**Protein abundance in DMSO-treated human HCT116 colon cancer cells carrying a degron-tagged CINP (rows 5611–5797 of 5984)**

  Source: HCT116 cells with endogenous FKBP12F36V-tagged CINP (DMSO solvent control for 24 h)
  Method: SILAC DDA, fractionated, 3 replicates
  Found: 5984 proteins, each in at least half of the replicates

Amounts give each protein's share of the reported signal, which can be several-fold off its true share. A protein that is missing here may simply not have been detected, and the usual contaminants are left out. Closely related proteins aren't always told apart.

  SLC38A5, Sodium-coupled neutral amino acid transporter 5 [2.2 ppm, detected in 2 of 3]
  DHX35, Probable ATP-dependent RNA helicase DHX35 [2.2 ppm]
  TBC1D20, TBC1 domain family member 20 [2.2 ppm, detected in 2 of 3]
  TTC14, Tetratricopeptide repeat protein 14 [2.2 ppm, detected in 2 of 3]
  PATZ1, POZ-, AT hook-, and zinc finger-containing protein 1 [2.2 ppm, detected in 2 of 3]
  ARL6IP6, ADP-ribosylation factor-like protein 6-interacting protein 6 [2.2 ppm, detected in 2 of 3]
  PPFIA3, Liprin-alpha-3 [2.2 ppm, detected in 2 of 3]
  DTX2, Probable E3 ubiquitin-protein ligase DTX2 [2.2 ppm, detected in 2 of 3]
  ARAP3, Arf-GAP with Rho-GAP domain, ANK repeat and PH domain-containing protein 3 [2.2 ppm, detected in 2 of 3]
  SMAD3, Mothers against decapentaplegic homolog 3 [2.1 ppm, detected in 2 of 3]
  VPS37C, Vacuolar protein sorting-associated protein 37C [2.1 ppm]
  RIGI, Antiviral innate immune response receptor RIG-I [2.1 ppm]
  TRAPPC4, Trafficking protein particle complex subunit 4 [2.1 ppm, detected in 2 of 3]
  ACTR6, Actin-related protein 6 [2.1 ppm]
  DPH7, Diphthine methyltransferase [2.1 ppm, detected in 2 of 3]
  ING5, Inhibitor of growth protein 5 [2.1 ppm]
  BRSK2, Serine/threonine-protein kinase BRSK2 [2.1 ppm, detected in 2 of 3]
  CLN6, Ceroid-lipofuscinosis neuronal protein 6 [2.1 ppm]
  MED31, Mediator of RNA polymerase II transcription subunit 31 [2.1 ppm, detected in 2 of 3]
  KLHL7, Kelch-like protein 7 [2.1 ppm]
  C2CD2L, Phospholipid transfer protein C2CD2L [2.1 ppm, detected in 2 of 3]
  AIRIM, AFG2-interacting ribosome maturation factor [2.1 ppm, detected in 2 of 3]
  LPGAT1, Acyl-CoA:lysophosphatidylglycerol acyltransferase 1 [2.1 ppm, detected in 2 of 3]
  PPP1R14C, Protein phosphatase 1 regulatory subunit 14C [2.1 ppm, detected in 2 of 3]
  PPM1F, Protein phosphatase 1F [2.1 ppm]
  SNCA, Alpha-synuclein [2.1 ppm, detected in 2 of 3]
  TRNAU1AP, tRNA selenocysteine 1-associated protein 1 [2.1 ppm]
  NEBL, Nebulette [2.1 ppm, detected in 2 of 3]
  FAM118A, Protein FAM118A [2.1 ppm]
  DDHD2, Triacylglycerol hydrolase DDHD2 [2.1 ppm, detected in 2 of 3]
  STARD10, START domain-containing protein 10 [2.1 ppm, detected in 2 of 3]
  IGSF3, Immunoglobulin superfamily member 3 [2.1 ppm, detected in 2 of 3]
  CWC25, Pre-mRNA-splicing factor CWC25 homolog [2.1 ppm, detected in 2 of 3]
  C6orf89, Bombesin receptor-activated protein C6orf89 [2.1 ppm, detected in 2 of 3]
  EPB41L5, Band 4.1-like protein 5 [2.1 ppm, detected in 2 of 3]
  OSBPL5, Oxysterol-binding protein-related protein 5 [2.1 ppm, detected in 2 of 3]
  PPIL2, RING-type E3 ubiquitin-protein ligase PPIL2 [2.1 ppm, detected in 2 of 3]
  FNBP1, Formin-binding protein 1 [2.1 ppm, detected in 2 of 3]
  LRRC41, Leucine-rich repeat-containing protein 41 [2.1 ppm, detected in 2 of 3]
  IMPA2, Inositol monophosphatase 2 [2.1 ppm]
  MFGE8, Lactadherin [2 ppm]
  PTEN, Phosphatidylinositol 3,4,5-trisphosphate 3-phosphatase and dual-specificity protein phosphatase PTEN [2 ppm]
  WDR20, WD repeat-containing protein 20 [2 ppm, detected in 2 of 3]
  TIMM10B, Mitochondrial import inner membrane translocase subunit Tim10 B [2 ppm, detected in 2 of 3]
  ARL15, ADP-ribosylation factor-like protein 15 [2 ppm]
  BET1L, BET1-like protein [2 ppm, detected in 2 of 3]
  BCL2L12, Bcl-2-like protein 12 [2 ppm, detected in 2 of 3]
  MCRS1, Microspherule protein 1 [2 ppm, detected in 2 of 3]
  CA8, Carbonic anhydrase-related protein [2 ppm]
  MRS2, Magnesium transporter MRS2 homolog, mitochondrial [2 ppm, detected in 2 of 3]
  TMX3, Protein disulfide-isomerase TMX3 [2 ppm, detected in 2 of 3]
  MMAA, Methylmalonic aciduria type A protein, mitochondrial [2 ppm, detected in 2 of 3]
  UEVLD, Ubiquitin-conjugating enzyme E2 variant 3 [2 ppm, detected in 2 of 3]
  AMDHD2, N-acetylglucosamine-6-phosphate deacetylase [2 ppm, detected in 2 of 3]
  ADAM9, Disintegrin and metalloproteinase domain-containing protein 9 [2 ppm, detected in 2 of 3]
  PTDSS1, Phosphatidylserine synthase 1 [2 ppm]
  F2RL1, Proteinase-activated receptor 2 [2 ppm, detected in 2 of 3]
  RAB27A, Ras-related protein Rab-27A [2 ppm, detected in 2 of 3]
  MSI1, RNA-binding protein Musashi homolog 1 [2 ppm, detected in 2 of 3]
  PFKFB4, 6-phosphofructo-2-kinase/fructose-2,6-bisphosphatase 4 [2 ppm, detected in 2 of 3]
  SYTL4, Synaptotagmin-like protein 4 [2 ppm, detected in 2 of 3]
  ARHGEF5/ARHGEF35, Rho guanine nucleotide exchange factor 5 [1.9 ppm, detected in 2 of 3]
  DPH6, Diphthine--ammonia ligase [1.9 ppm, detected in 2 of 3]
  ANGEL1, Protein angel homolog 1 [1.9 ppm, detected in 2 of 3]
  MT-ND1, NADH-ubiquinone oxidoreductase chain 1 [1.9 ppm, detected in 2 of 3]
  OTUD3, OTU domain-containing protein 3 [1.9 ppm, detected in 2 of 3]
  KAT6A, Histone acetyltransferase KAT6A [1.9 ppm, detected in 2 of 3]
  GPR39, G-protein coupled receptor 39 [1.9 ppm]
  PIKFYVE, 1-phosphatidylinositol 3-phosphate 5-kinase [1.9 ppm, detected in 2 of 3]
  ENGASE, Cytosolic endo-beta-N-acetylglucosaminidase [1.9 ppm, detected in 2 of 3]
  SRCIN1, SRC kinase signaling inhibitor 1 [1.9 ppm]
  ZNF22, Zinc finger protein 22 [1.9 ppm]
  CCNE1, G1/S-specific cyclin-E1 [1.9 ppm, detected in 2 of 3]
  ZSCAN26, Zinc finger and SCAN domain-containing protein 26 [1.9 ppm, detected in 2 of 3]
  TAF1C, TATA box-binding protein-associated factor RNA polymerase I subunit C [1.8 ppm]
  PRSS8, Prostasin [1.8 ppm, detected in 2 of 3]
  USP24, Ubiquitin carboxyl-terminal hydrolase 24 [1.8 ppm, detected in 2 of 3]
  NFX1, Transcriptional repressor NF-X1 [1.8 ppm, detected in 2 of 3]
  SIPA1L1, Signal-induced proliferation-associated 1-like protein 1 [1.8 ppm, detected in 2 of 3]
  KAT2A, Histone acetyltransferase KAT2A [1.8 ppm, detected in 2 of 3]
  NADSYN1, Glutamine-dependent NAD(+) synthetase [1.8 ppm, detected in 2 of 3]
  TLE1/TLE4, Transducin-like enhancer protein 1 [1.8 ppm, detected in 2 of 3]
  BRWD1, Bromodomain and WD repeat-containing protein 1 [1.8 ppm, detected in 2 of 3]
  PRKCZ, Protein kinase C zeta type [1.8 ppm]
  MCUB, Calcium uniporter regulatory subunit MCUb, mitochondrial [1.8 ppm, detected in 2 of 3]
  VPS13A, Intermembrane lipid transfer protein VPS13A [1.8 ppm, detected in 2 of 3]
  BNIP3, BCL2/adenovirus E1B 19 kDa protein-interacting protein 3 [1.8 ppm, detected in 2 of 3]
  CTIF, CBP80/20-dependent translation initiation factor [1.8 ppm, detected in 2 of 3]
  ZDHHC3, Palmitoyltransferase ZDHHC3 [1.8 ppm, detected in 2 of 3]
  CYB561, Transmembrane ascorbate-dependent reductase CYB561 [1.8 ppm, detected in 2 of 3]
  MTARC2, Mitochondrial amidoxime reducing component 2 [1.8 ppm]
  WDR76, WD repeat-containing protein 76 [1.8 ppm, detected in 2 of 3]
  MOCOS, Molybdenum cofactor sulfurase [1.8 ppm, detected in 2 of 3]
  SPA17, Sperm surface protein Sp17 [1.8 ppm, detected in 2 of 3]
  TRPC4AP, Short transient receptor potential channel 4-associated protein [1.8 ppm, detected in 2 of 3]
  KIF18A, Kinesin-like protein KIF18A [1.8 ppm]
  USP46/USP12, Ubiquitin carboxyl-terminal hydrolase 46 [1.8 ppm, detected in 2 of 3]
  SSX2IP, Afadin- and alpha-actinin-binding protein [1.8 ppm, detected in 2 of 3]
  SNX7, Sorting nexin-7 [1.7 ppm]
  SMG7, Nonsense-mediated mRNA decay factor SMG7 [1.7 ppm, detected in 2 of 3]
  ZFYVE19, Abscission/NoCut checkpoint regulator [1.7 ppm, detected in 2 of 3]
  INPP5K, Inositol polyphosphate 5-phosphatase K [1.7 ppm, detected in 2 of 3]
  ZNF131, Zinc finger protein 131 [1.7 ppm, detected in 2 of 3]
  R3HDM1, R3H domain-containing protein 1 [1.7 ppm]
  SHARPIN, Sharpin [1.7 ppm, detected in 2 of 3]
  NPW, Neuropeptide W [1.7 ppm, detected in 2 of 3]
  RFX5, DNA-binding protein RFX5 [1.7 ppm, detected in 2 of 3]
  PRMT7, Protein arginine N-methyltransferase 7 [1.7 ppm, detected in 2 of 3]
  RHOBTB3, Rho-related BTB domain-containing protein 3 [1.7 ppm, detected in 2 of 3]
  ZNF250, Zinc finger protein 250 [1.7 ppm, detected in 2 of 3]
  CLASP2, CLIP-associating protein 2 [1.7 ppm, detected in 2 of 3]
  MICALL2, MICAL-like protein 2 [1.7 ppm, detected in 2 of 3]
  TNFRSF18, Tumor necrosis factor receptor superfamily member 18 [1.7 ppm, detected in 2 of 3]
  TSR3, 18S rRNA aminocarboxypropyltransferase [1.7 ppm, detected in 2 of 3]
  HMGXB4, HMG domain-containing protein 4 [1.7 ppm]
  ST7, Suppressor of tumorigenicity 7 protein [1.7 ppm, detected in 2 of 3]
  PLEKHA7, Pleckstrin homology domain-containing family A member 7 [1.7 ppm]
  TBC1D22A, TBC1 domain family member 22A [1.7 ppm, detected in 2 of 3]
  PTPRK, Receptor-type tyrosine-protein phosphatase kappa [1.7 ppm, detected in 2 of 3]
  MKNK1, MAP kinase-interacting serine/threonine-protein kinase 1 [1.7 ppm]
  ESRRA, Steroid hormone receptor ERR1 [1.7 ppm, detected in 2 of 3]
  SLC7A2, Cationic amino acid transporter 2 [1.7 ppm, detected in 2 of 3]
  PTOV1, Prostate tumor-overexpressed gene 1 protein [1.7 ppm, detected in 2 of 3]
  SHFL, Shiftless antiviral inhibitor of ribosomal frameshifting protein [1.7 ppm]
  EAPP, E2F-associated phosphoprotein [1.6 ppm, detected in 2 of 3]
  NR2F6, Nuclear receptor subfamily 2 group F member 6 [1.6 ppm, detected in 2 of 3]
  STIM2, Stromal interaction molecule 2 [1.6 ppm, detected in 2 of 3]
  RFT1, Man(5)GlcNAc(2)-PP-dolichol translocation protein RFT1 [1.6 ppm, detected in 2 of 3]
  PLEKHA6, Pleckstrin homology domain-containing family A member 6 [1.6 ppm, detected in 2 of 3]
  PLAU, Urokinase-type plasminogen activator [1.6 ppm]
  TBPL1, TATA box-binding protein-like 1 [1.6 ppm, detected in 2 of 3]
  TEX30, Testis-expressed protein 30 [1.6 ppm, detected in 2 of 3]
  ZNF503, Zinc finger protein 503 [1.6 ppm]
  ARNT, Aryl hydrocarbon receptor nuclear translocator [1.6 ppm, detected in 2 of 3]
  PHF20L1, PHD finger protein 20-like protein 1 [1.6 ppm]
  OSBPL6, Oxysterol-binding protein-related protein 6 [1.6 ppm]
  PTPRS, Receptor-type tyrosine-protein phosphatase S [1.6 ppm]
  LIPA, Lysosomal acid lipase/cholesteryl ester hydrolase [1.6 ppm]
  MTMR3, Phosphatidylinositol-3,5-bisphosphate 3-phosphatase MTMR3 [1.6 ppm, detected in 2 of 3]
  POLR3H, DNA-directed RNA polymerase III subunit RPC8 [1.6 ppm, detected in 2 of 3]
  MAP1A, Microtubule-associated protein 1A [1.6 ppm]
  GGACT, Gamma-glutamylaminecyclotransferase [1.6 ppm]
  TPRKB, EKC/KEOPS complex subunit TPRKB [1.6 ppm, detected in 2 of 3]
  MCFD2, Multiple coagulation factor deficiency protein 2 [1.6 ppm]
  KRIT1, Krev interaction trapped protein 1 [1.6 ppm, detected in 2 of 3]
  SLC5A3, Sodium/myo-inositol cotransporter [1.6 ppm, detected in 2 of 3]
  ARHGEF4, Rho guanine nucleotide exchange factor 4 [1.6 ppm]
  SUPT20H, Transcription factor SPT20 homolog [1.5 ppm]
  HUS1, Checkpoint protein HUS1 [1.5 ppm]
  ANKIB1, Ankyrin repeat and IBR domain-containing protein 1 [1.5 ppm, detected in 2 of 3]
  CIZ1, Cip1-interacting zinc finger protein [1.5 ppm, detected in 2 of 3]
  ZMYM1, Zinc finger MYM-type protein 1 [1.5 ppm, detected in 2 of 3]
  JCAD, Junctional cadherin 5-associated protein [1.5 ppm, detected in 2 of 3]
  Q6ZTK2, Putative uncharacterized protein LOC400499 [1.5 ppm, detected in 2 of 3]
  AVEN, Cell death regulator Aven [1.5 ppm, detected in 2 of 3]
  GLCE, D-glucuronyl C5-epimerase [1.5 ppm, detected in 2 of 3]
  MID1IP1, Mid1-interacting protein 1 [1.5 ppm, detected in 2 of 3]
  INO80E, INO80 complex subunit E [1.5 ppm, detected in 2 of 3]
  ATF7, Cyclic AMP-dependent transcription factor ATF-7 [1.5 ppm]
  IFT20, Intraflagellar transport protein 20 homolog [1.5 ppm, detected in 2 of 3]
  FARP1, FERM, ARHGEF and pleckstrin domain-containing protein 1 [1.5 ppm]
  FOLR1, Folate receptor alpha [1.5 ppm, detected in 2 of 3]
  RNF141, RING finger protein 141 [1.5 ppm, detected in 2 of 3]
  ELOVL5, Very long chain fatty acid elongase 5 [1.5 ppm, detected in 2 of 3]
  GALNT1, Polypeptide N-acetylgalactosaminyltransferase 1 [1.5 ppm, detected in 2 of 3]
  GLB1L2, Beta-galactosidase-1-like protein 2 [1.5 ppm, detected in 2 of 3]
  SNX15, Sorting nexin-15 [1.5 ppm, detected in 2 of 3]
  HECTD3, E3 ubiquitin-protein ligase HECTD3 [1.5 ppm, detected in 2 of 3]
  RASA3, Ras GTPase-activating protein 3 [1.5 ppm, detected in 2 of 3]
  ADAT2, tRNA-specific adenosine deaminase 2 [1.5 ppm, detected in 2 of 3]
  USP33, Ubiquitin carboxyl-terminal hydrolase 33 [1.4 ppm, detected in 2 of 3]
  NPRL3, GATOR1 complex protein NPRL3 [1.4 ppm, detected in 2 of 3]
  MREG, Melanoregulin [1.4 ppm]
  MED11, Mediator of RNA polymerase II transcription subunit 11 [1.4 ppm, detected in 2 of 3]
  PRMT9, Protein arginine N-methyltransferase 9 [1.4 ppm, detected in 2 of 3]
  NPEPL1, Probable aminopeptidase NPEPL1 [1.4 ppm, detected in 2 of 3]
  CBX6, Chromobox protein homolog 6 [1.4 ppm, detected in 2 of 3]
  RABGAP1L, Rab GTPase-activating protein 1-like [1.4 ppm, detected in 2 of 3]
  FEM1B, Protein fem-1 homolog B [1.4 ppm, detected in 2 of 3]
  PASK, PAS domain-containing serine/threonine-protein kinase [1.4 ppm, detected in 2 of 3]
  RNF123, E3 ubiquitin-protein ligase RNF123 [1.4 ppm, detected in 2 of 3]
  RAD54B, DNA repair and recombination protein RAD54B [1.4 ppm, detected in 2 of 3]
  NTAN1, Protein N-terminal asparagine amidohydrolase [1.4 ppm, detected in 2 of 3]
  FGFR1OP2, FGFR1 oncogene partner 2 [1.4 ppm, detected in 2 of 3]
  APPL2, DCC-interacting protein 13-beta [1.4 ppm, detected in 2 of 3]
  HPS5, BLOC-2 complex member HPS5 [1.4 ppm, detected in 2 of 3]
  NR2C1, Nuclear receptor subfamily 2 group C member 1 [1.4 ppm, detected in 2 of 3]